Maskbp3 – Multiple ankyrin repeats single KH domain binding protein 3 in Mus musculus

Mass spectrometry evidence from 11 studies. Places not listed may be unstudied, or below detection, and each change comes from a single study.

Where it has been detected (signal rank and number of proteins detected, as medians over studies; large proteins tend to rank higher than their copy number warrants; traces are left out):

- pluripotent stem cells  no. 3600 of 7000 (1 study)
- IMG microglial cells  no. 4300 of 8100 (1 study)
- CD8+ T cells  no. 4600 of 7900 (1 study)
- mast cells  no. 4500 of 6600 (1 study)
- Th2 cells  no. 4900 of 7100 (1 study)
- hepatoma cells  no. 5500 of 8600 (1 study)
- blood progenitor cells  no. 5600 of 8300 (1 study)

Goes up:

- CD8+ T cells from wild-type mice; CD3/CD28 stimulation for 48 h vs not stimulated, Foxk1 knockout: 2.1× (n=4)
- immortalized adult-derived mouse microglial (IMG) cells; LPS (24 h) vs untreated, in wild type cells: 3.1× (n=3)
- intestinal epithelial cells isolated from the colon of mice; wild-type Citrobacter rodentium infection vs uninfected: 1.6× (n=2)

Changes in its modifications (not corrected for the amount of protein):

- S558 phosphorylation (F6RUI8): mouse Ba/F3 pro-B cells expressing JAK2; JAK2 V617F vs wild-type JAK2, both untreated: 2.5× lower (n=4)
- S558 phosphorylation (F6RUI8): mouse Ba/F3 pro-B cells expressing JAK2; EPO vs untreated, wild-type JAK2: 2.1× lower (n=4)
- S558 phosphorylation (F6RUI8): cultured hippocampal neurons from mouse embryos (DIV21); high KCl (56 mM, 5 min) vs low KCl (5.6 mM, 5 min): 2.8× lower (n=4)